Mitochondrial-processing peptidase subunit alpha (LOC123060373) in Triticum aestivum [A0A3B6EBM8]

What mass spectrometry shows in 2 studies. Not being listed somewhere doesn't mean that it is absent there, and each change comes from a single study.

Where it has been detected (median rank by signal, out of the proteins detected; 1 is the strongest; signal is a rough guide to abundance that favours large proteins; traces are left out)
* root  #720 of 6100 (1 study)
* leaf  #1500 of 4100 (1 study)

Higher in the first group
* drought (20% PEG-6000, 8 days) vs control — leaves of hydroponically grown wheat seedlings (cultivar Leningradskaya 6) — 1.3-fold (n=3)